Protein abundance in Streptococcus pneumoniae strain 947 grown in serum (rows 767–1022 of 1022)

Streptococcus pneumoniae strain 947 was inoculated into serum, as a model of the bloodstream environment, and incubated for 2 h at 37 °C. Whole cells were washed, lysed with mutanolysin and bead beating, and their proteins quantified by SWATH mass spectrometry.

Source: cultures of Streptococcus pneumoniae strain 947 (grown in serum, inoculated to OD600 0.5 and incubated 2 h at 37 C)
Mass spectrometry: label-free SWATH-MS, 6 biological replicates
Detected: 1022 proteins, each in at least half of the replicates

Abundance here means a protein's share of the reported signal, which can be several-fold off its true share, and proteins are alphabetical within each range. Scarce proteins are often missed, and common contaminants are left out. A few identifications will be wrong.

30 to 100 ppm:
Gene or accession,Name
alr,Alanine racemase
aroE,Shikimate dehydrogenase (NADP(+))
comB,Transport protein ComB
ecfA2,Energy-coupling factor transporter ATP-binding protein EcfA2
mutM,Formamidopyrimidine-DNA glycosylase
pdxT,Pyridoxal 5'-phosphate synthase subunit PdxT
pth,Peptidyl-tRNA hydrolase
pyrDB,"Dihydroorotate dehydrogenase B (NAD(+)), catalytic subunit"
rexB,ATP-dependent helicase/deoxyribonuclease subunit B
SP_1045,Putative lipid kinase SP_1045
SP_1557,DegV domain-containing protein SP_1557
SP_1565,Putative gluconeogenesis factor
trmD,tRNA (guanine-N(1)-)-methyltransferase
walK,Sensor histidine protein kinase/phosphatase WalK
WP_000002019.1,cell division protein ZapA
WP_000004139.1,TetR/AcrR family transcriptional regulator
WP_000006153.1,thiamine diphosphokinase
WP_000006702.1,fibronectin-binding protein PavA
WP_000022715.1,PTS mannose/fructose/sorbose transporter subunit IIC
WP_000026645.1,Na/Pi cotransporter family protein
WP_000031164.1,cell division protein FtsQ/DivIB
WP_000032347.1,polyisoprenyl-teichoic acid--peptidoglycan teichoic acid transferase Psr
WP_000038616.1,hypothetical protein
WP_000048055.1,30S ribosomal protein S21
WP_000049400.1,TM2 domain-containing protein
WP_000053385.1,cell division protein SepF
WP_000060169.1,ribosome assembly RNA-binding protein YhbY
WP_000067169.1,hypothetical protein
WP_000068143.1,thymidine kinase
WP_000078022.1,DUF1129 domain-containing protein
WP_000078149.1,uracil-DNA glycosylase family protein
WP_000118079.1,hypothetical protein
WP_000120569.1,PTS beta-glucoside transporter subunit EIIBCA
WP_000122904.1,AraC family transcriptional regulator
WP_000125400.1,ABC transporter ATP-binding protein
WP_000129989.1,glycosyl hydrolase family 8
WP_000133335.1,serine/threonine protein phosphatase
WP_000134770.1,hypothetical protein
WP_000136976.1,deoxycytidylate deaminase
WP_000152698.1,RNA methyltransferase
WP_000153039.1,Cof-type HAD-IIB family hydrolase
WP_000157154.1,lactoylglutathione lyase
WP_000166475.1,response regulator transcription factor
WP_000169074.1,U32 family peptidase
WP_000170191.1,insulinase family protein
WP_000171676.1,GTP pyrophosphokinase family protein
WP_000178620.1,PTS system mannose/fructose/N-acetylgalactosamine-transporter subunit IIB
WP_000186955.1,DUF4231 domain-containing protein
WP_000188505.1,metal-dependent transcriptional regulator
WP_000210617.1,type 2 isopentenyl-diphosphate Delta-isomerase
WP_000227905.1,DNA primase
WP_000230399.1,O-methyltransferase
WP_000241929.1,DUF1295 domain-containing protein
WP_000246083.1,cytidine deaminase
WP_000247936.1,ABC transporter ATP-binding protein
WP_000255769.1,heat-inducible transcriptional repressor HrcA
WP_000257084.1,DUF3013 family protein
WP_000258130.1,transcription-repair coupling factor
WP_000259249.1,glutaredoxin-like protein NrdH
WP_000263078.1,glycoside hydrolase family 125 protein
WP_000268689.1,hypothetical protein
WP_000274790.1,MerR family transcriptional regulator
WP_000282467.1,single-stranded DNA-binding protein
WP_000323365.1,ABC transporter ATP-binding protein
WP_000331298.1,tryptophan synthase subunit beta
WP_000338733.1,PTS galactitol transporter subunit IIC
WP_000345084.1,class I SAM-dependent methyltransferase
WP_000359036.1,F0F1 ATP synthase subunit delta
WP_000359282.1,NCS2 family permease
WP_000360308.1,acetolactate decarboxylase
WP_000362438.1,chorismate mutase
WP_000370376.1,glutamate racemase
WP_000373457.1,diphosphomevalonate decarboxylase
WP_000382327.1,single-stranded-DNA-specific exonuclease RecJ
WP_000390043.1,HlyC/CorC family transporter
WP_000395431.1,fructose-6-phosphate aldolase
WP_000401326.1,uracil-DNA glycosylase
WP_000402071.1,putative DNA-binding protein
WP_000405362.1,toxin PezT
WP_000405821.1,N-acetyltransferase
WP_000429499.1,membrane protein
WP_000435439.1,AI-2E family transporter
WP_000439632.1,anthranilate synthase component I
WP_000443750.1,N-acetyltransferase
WP_000455411.1,extracellular solute-binding protein
WP_000455537.1,GNAT family N-acetyltransferase
WP_000465397.1,preprotein translocase subunit SecY
WP_000502558.1,glycoside hydrolase family 32 protein
WP_000520642.1,response regulator transcription factor
WP_000560728.1,CBS domain-containing protein
WP_000570244.1,DUF4649 family protein
WP_000571330.1,ABC transporter ATP-binding protein
WP_000578434.1,multidrug MFS transporter
WP_000579613.1,XRE family transcriptional regulator
WP_000590733.1,ABC-F family ATP-binding cassette domain-containing protein
WP_000603780.1,"transketolase, partial"
WP_000607027.1,excinuclease ABC subunit B
WP_000639662.1,cysteine desulfurase
WP_000644124.1,ACT domain-containing protein
WP_000653403.1,redox-sensing transcriptional repressor Rex
WP_000655202.1,MarR family transcriptional regulator
WP_000656555.1,ABC transporter ATP-binding protein
WP_000657834.1,ABC transporter ATP-binding protein
WP_000660013.1,ribonuclease M5
WP_000669493.1,phosphate-binding protein
WP_000672582.1,pneumococcal histidine triad protein PhtE
WP_000681292.1,CYTH domain-containing protein
WP_000684777.1,hypothetical protein
WP_000686410.1,prephenate dehydratase
WP_000691685.1,Trk system potassium transporter TrkA
WP_000703358.1,FtsW/RodA/SpoVE family cell cycle protein
WP_000704388.1,"hydroxymethylglutaryl-CoA reductase, degradative"
WP_000715131.1,DHH family phosphoesterase
WP_000724257.1,bacteriocin-associated integral membrane family protein
WP_000738371.1,extracellular solute-binding protein
WP_000738623.1,prepilin-type N-terminal cleavage/methylation domain-containing protein
WP_000738758.1,sugar ABC transporter substrate-binding protein
WP_000739354.1,sialidase
WP_000750646.1,DUF2207 domain-containing protein
WP_000757379.1,TlpA family protein disulfide reductase
WP_000764364.1,carboxynorspermidine decarboxylase
WP_000769772.1,HAMP domain-containing histidine kinase
WP_000771105.1,N-acetylmuramoyl-L-alanine amidase family protein
WP_000780813.1,histidine phosphatase family protein
WP_000782680.1,adaptor protein MecA
WP_000794778.1,bifunctional hydroxymethylpyrimidine kinase/phosphomethylpyrimidine kinase
WP_000808231.1,hypothetical protein
WP_000809624.1,PTS sugar transporter subunit IIB
WP_000811992.1,phosphorylcholine transferase LicD
WP_000824916.1,3'-5' exonuclease
WP_000834314.1,5-formyltetrahydrofolate cyclo-ligase
WP_000838912.1,"L-serine ammonia-lyase, iron-sulfur-dependent, subunit beta"
WP_000844520.1,bifunctional biotin--[acetyl-CoA-carboxylase] synthetase/biotin operon repressor
WP_000850193.1,tRNA (adenosine(37)-N6)-dimethylallyltransferase MiaA
WP_000850938.1,protein DpnD
WP_000872206.1,serine hydrolase
WP_000891772.1,amino acid ABC transporter ATP-binding protein
WP_000922185.1,sugar transferase
WP_000924498.1,dihydroorotase
WP_000949239.1,hypothetical protein
WP_000966743.1,recombination protein RecR
WP_000972923.1,Cof-type HAD-IIB family hydrolase
WP_000986393.1,"transketolase family protein, partial"
WP_000994487.1,DUF1828 domain-containing protein
WP_001003498.1,HD domain-containing protein
WP_001011058.1,TIGR00159 family protein
WP_001013254.1,tRNA pseudouridine(55) synthase TruB
WP_001038474.1,transporter substrate-binding domain-containing protein
WP_001040907.1,hypothetical protein
WP_001041079.1,TlyA family RNA methyltransferase
WP_001042500.1,N-acetylmuramoyl-L-alanine amidase family protein
WP_001050235.1,Mur ligase family protein
WP_001050311.1,23S rRNA (uracil(1939)-C(5))-methyltransferase RlmD
WP_001061591.1,alkylphosphonate utilization protein
WP_001061981.1,phosphorylcholine transferase LicD
WP_001078331.1,PTS lactose/cellobiose transporter subunit IIA
WP_001093619.1,XRE family transcriptional regulator
WP_001095445.1,RNA-binding virulence regulatory protein CvfB
WP_001103449.1,amino acid ABC transporter permease
WP_001107758.1,SDR family NAD(P)-dependent oxidoreductase
WP_001113218.1,replication-associated recombination protein A
WP_001117401.1,4-oxalocrotonate tautomerase
WP_001124777.1,asparaginase
WP_001126993.1,tryptophan synthase subunit alpha
WP_001132189.1,site-specific tyrosine recombinase XerD
WP_001142141.1,SDR family oxidoreductase
WP_001144913.1,N-acetyltransferase
WP_001151381.1,shikimate kinase
WP_001152092.1,primosomal protein N'
WP_001160271.1,23S rRNA methyltransferase
WP_001170072.1,oxygen-independent coproporphyrinogen III oxidase
WP_001172823.1,HAD family hydrolase
WP_001186002.1,ABC transporter ATP-binding protein
WP_001188205.1,16S rRNA (uracil(1498)-N(3))-methyltransferase
WP_001219427.1,glycosyltransferase family 4 protein
WP_001220850.1,acetyltransferase
WP_001222592.1,LysR family transcriptional regulator
WP_001231234.1,glycosyl hydrolase 25 family protein
WP_001231473.1,arginine repressor
WP_001233689.1,DUF4097 domain-containing protein
WP_001249309.1,transcriptional regulator
WP_001253803.1,acetolactate synthase small subunit
WP_001261452.1,ClbS/DfsB family four-helix bundle protein
WP_001273603.1,30S ribosome-binding factor RbfA
WP_001277918.1,hypothetical protein
WP_001284101.1,bifunctional diaminohydroxyphosphoribosylaminopyrimidine deaminase/5-amino-6-(5-phosphoribosylamino)uracil reductase RibD
WP_001289493.1,MBL fold metallo-hydrolase
WP_001290378.1,YfcC family protein
WP_001808916.1,ribosome maturation factor RimP
WP_001813634.1,class I SAM-dependent methyltransferase
WP_001828301.1,FRG domain-containing protein
WP_001828347.1,glycosyltransferase
WP_001843998.1,carbonic anhydrase
WP_001844148.1,"mechanosensitive ion channel family protein, partial"
WP_001844277.1,DUF969 domain-containing protein
WP_001844793.1,glutamate 5-kinase
WP_001866415.1,exodeoxyribonuclease VII large subunit
WP_001866483.1,ABC transporter ATP-binding protein
WP_012386714.1,bifunctional methylenetetrahydrofolate dehydrogenase/methenyltetrahydrofolate cyclohydrolase
WP_012386755.1,McrB family protein
WP_012386885.1,PTS trehalose transporter subunit IIBC
WP_050111528.1,dihydrofolate reductase
WP_078065887.1,ABC transporter permease
WP_078145257.1,type I restriction endonuclease
WP_127820890.1,2-amino-4-hydroxy-6-hydroxymethyldihydropteridine diphosphokinase
WP_127820903.1,pneumococcal-type histidine triad protein
WP_127820921.1,BglG family transcription antiterminator
yidC,Membrane protein insertase YidC

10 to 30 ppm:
Id,Protein
WP_000031973.1,cystathionine gamma-synthase
WP_000066239.1,flippase
WP_000082889.1,polyketide cyclase
WP_000105310.1,segregation/condensation protein B
WP_000136326.1,heavy metal translocating P-type ATPase
WP_000159176.1,transcription repressor NadR
WP_000203662.1,transcription antitermination factor NusB
WP_000222616.1,response regulator transcription factor
WP_000225908.1,glycosyltransferase
WP_000230207.1,LacI family transcriptional regulator
WP_000250870.1,arylsulfatase
WP_000256934.1,16S rRNA (cytosine(967)-C(5))-methyltransferase RsmB
WP_000380539.1,V-type ATP synthase subunit C
WP_000392545.1,ClC family H(+)/Cl(-) exchange transporter
WP_000413763.1,SAM-dependent methyltransferase TehB
WP_000423418.1,GNAT family N-acetyltransferase
WP_000518007.1,response regulator transcription factor
WP_000521369.1,pyridoxal phosphate-dependent aminotransferase
WP_000538320.1,membrane protein insertase YidC
WP_000562412.1,phosphomevalonate kinase
WP_000565082.1,O-antigen polysaccharide polymerase Wzy
WP_000601921.1,aminodeoxychorismate/anthranilate synthase component II
WP_000613668.1,GNAT family N-acetyltransferase
WP_000624091.1,tRNA (adenine-N(1))-methyltransferase
WP_000658684.1,anthranilate phosphoribosyltransferase
WP_000689596.1,S1 RNA-binding domain-containing protein
WP_000756152.1,restriction endonuclease subunit S
WP_000793807.1,DUF1868 domain-containing protein
WP_000802390.1,DNA helicase
WP_000828854.1,ABC transporter ATP-binding protein
WP_000835715.1,energy-coupling factor transporter ATPase
WP_000840136.1,hypothetical protein
WP_000857562.1,YlxR family protein
WP_000868700.1,N-acetylmuramoyl-L-alanine amidase family protein
WP_000881171.1,Nif3-like dinuclear metal center hexameric protein
WP_000886147.1,A/G-specific adenine glycosylase
WP_000904862.1,XRE family transcriptional regulator
WP_000953200.1,glycosyltransferase
WP_001041974.1,UPF0223 family protein
WP_001048742.1,ATP-dependent DNA helicase RecG
WP_001051747.1,SsrA-binding protein SmpB
WP_001061152.1,excinuclease ABC subunit UvrC
WP_001122712.1,homoserine O-succinyltransferase
WP_001140486.1,prephenate dehydrogenase
WP_001166786.1,Rrf2 family transcriptional regulator
WP_001234902.1,rRNA pseudouridine synthase
WP_001812710.1,TIGR00341 family protein

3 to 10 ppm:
Gene or accession,Protein name
WP_000655960.1,ABC transporter permease